## yegH – Transporter in Pseudomonas putida

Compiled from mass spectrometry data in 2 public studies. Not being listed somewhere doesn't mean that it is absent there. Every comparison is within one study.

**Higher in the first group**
• Pseudomonas putida KT2440 strain HGL0496 cultured in M9 glucose medium | isoprenol vs no isoprenol | 7.8-fold (n=3)
• Pseudomonas putida KT2440 strain HGL0500 cultured in M9 glucose medium | isoprenol vs no isoprenol | 9.9-fold (n=3)
• Pseudomonas putida KT2440 strain HGL0638 cultured in M9 glucose medium | isoprenol vs no isoprenol | 4.7-fold (n=3)
• Pseudomonas putida KT2440 strain HGL0640 cultured in M9 glucose medium | isoprenol vs no isoprenol | 3.4-fold (n=3)

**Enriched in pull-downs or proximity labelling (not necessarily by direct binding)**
• Pseudomonas putida KT2440 cells labeled in situ and enriched on streptavidin | PQQ2 probe vs native PQQ | 4.6-fold (n=4)
• Pseudomonas putida KT2440 cells labeled in situ and enriched on streptavidin | PQQ4 probe vs native PQQ | 2.9-fold (n=4)